ahpF – Alkyl hydroperoxide reductase subunit F in Escherichia coli

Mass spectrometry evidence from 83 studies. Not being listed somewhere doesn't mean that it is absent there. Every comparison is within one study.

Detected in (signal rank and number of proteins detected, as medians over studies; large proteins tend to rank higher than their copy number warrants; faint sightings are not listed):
cultured cells (Escherichia coli with Escherichia virus T7): #150 of 2700 (1 study)
cultured cells (Escherichia coli with Eggerthella lenta): #150 of 1300 (1 study)
cultured cells: #260 of 1600 (70 studies, middle half 160 to 330)
cultured cells (Escherichia coli with Piromyces finnis): #260 of 1600 (1 study)
cultured cells (Escherichia coli with Escherichia phage hildybeyeler): #480 of 2400 (1 study)
biofilm: #590 of 2100 (2 studies, 370 to 800)
adhered cells: #530 of 1000 (1 study)
SNU-C5 cells (Homo sapiens with Escherichia coli): #4000 of 9100 (1 study)

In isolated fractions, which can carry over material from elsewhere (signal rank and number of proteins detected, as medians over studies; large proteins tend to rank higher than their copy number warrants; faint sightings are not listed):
culture medium (Escherichia phage lambda with Escherichia coli): #150 of 1500 (1 study)
cultured cells, soluble high molecular weight fraction: #240 of 1800 (1 study)
cultured cells, 20S particles: #210 of 1100 (1 study)
cultured cells, Tris-soluble fraction: #190 of 830 (1 study)
cultured cells, 30S ribosomal particles: #210 of 1000 (1 study)
cultured cells, soluble fraction: #350 of 2100 (1 study)
cultured cells, OOPS interphase: #250 of 1100 (1 study)
cultured cells, insoluble fraction: #410 of 2000 (2 studies, 360 to 460)

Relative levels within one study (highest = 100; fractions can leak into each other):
fractions of cultured cells: Tris-soluble fraction 100

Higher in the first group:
early stationary phase vs exponential phase, in Escherichia coli K-12 DH5α cells grown in M9LB medium: 1.4x (n=3)
hfq deletion vs wild type, in Escherichia coli K-12 MG1655 cells grown in Gutnick minimal medium and nitrogen-starved for 24 h: 1.6x (n=3)
evolved K4Me1 vs K4e parental strain, during mevalonate production, in engineered formatotrophic Escherichia coli K4 strains carrying the mevalonate pathway plasmid: 1.6x (n=4)
evolved K4Me2 vs K4e parental strain, during mevalonate production, in engineered formatotrophic Escherichia coli K4 strains carrying the mevalonate pathway plasmid: 2.2x (n=4)
EPEC-0 infection (2 h) vs uninfected, in human SNU-C5 colorectal cancer cells: 9.5x (n=2)
EPEC-1 infection (2 h) vs uninfected, in human SNU-C5 colorectal cancer cells: 46x (n=2)
EPEC-2 infection (2 h) vs uninfected, in human SNU-C5 colorectal cancer cells: 37x (n=2)
EPEC-1 TirAA infection (2 h) vs uninfected, in human SNU-C5 colorectal cancer cells: 57x (n=2)

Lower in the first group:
sdsR deletion vs wild type, in Escherichia coli K-12 MG1655 cells grown in Gutnick minimal medium and nitrogen-starved for 24 h: 1.4x (n=3)
nitroxoline-resistant mutant M7 vs wild type, in Escherichia coli ATCC 25922 grown to early stationary phase in Mueller-Hinton broth: 1.5x (n=4)
5x rnpA49 amplification vs rnpA49 parent, both at 40 C, in Escherichia coli K-12 MG1655 cultures: 1.6x (n=2)
K4M* strain vs K4e parental strain, in engineered formatotrophic Escherichia coli K4 strains: 3.2x (n=3)
evolved K4Me1 vs K4e parental strain, in engineered formatotrophic Escherichia coli K4 strains: 1.5x (n=3)
evolved K4Me2 vs K4e parental strain, in engineered formatotrophic Escherichia coli K4 strains: 2.4x (n=3)

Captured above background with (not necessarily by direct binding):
RpoB-SPA pull-down vs untagged K12 mock pull-down, in anti-FLAG pull-downs from Escherichia coli K12 lysate with TEV elution: 3.2x (n=3, technical repeats)
Ap4A photoaffinity probe vs control compound con-1, in streptavidin pull-downs from wild-type Escherichia coli cell lysate: quantified only in Ap4A probe (n=3)
Ap4A photoaffinity probe with UV vs without UV, in streptavidin pull-downs from wild-type Escherichia coli cell lysate: quantified only in Ap4A probe (n=3)
PL5 probe enrichment vs DMSO, in probe-labelled proteins enriched from live Escherichia coli K12 ΔpdxJ cells: 2.4x (n=3)

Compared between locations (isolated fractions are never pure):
outer membrane vesicles vs parent whole bacteria, in Escherichia coli cultured cells: 9.3x lower (n=3)